## BT_0106 – Riboflavin biosynthesis protein RibD-like protein in Bacteroides thetaiotaomicron [Q8ABK4]

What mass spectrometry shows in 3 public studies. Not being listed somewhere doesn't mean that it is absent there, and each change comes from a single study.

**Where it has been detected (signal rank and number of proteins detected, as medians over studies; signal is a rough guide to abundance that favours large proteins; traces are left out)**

cultured cells (Bacteroides thetaiotaomicron with Agathobacter rectalis) — no. 680 of 2000 (1 study)
cultured cells — no. 890 of 2000 (3 studies, 750 to 1300)

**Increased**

BT1221 (G6PDH) deletion vs wild type — whole cells of Bacteroides thetaiotaomicron VPI-5482 — 1.7x (n=6)
rokA (glucokinase) deletion vs wild type — whole cells of Bacteroides thetaiotaomicron VPI-5482 — 1.8x (n=5)

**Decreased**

ppGpp0 in rokA deletion vs rokA deletion alone — whole cells of Bacteroides thetaiotaomicron VPI-5482 — 1.5x (n=5)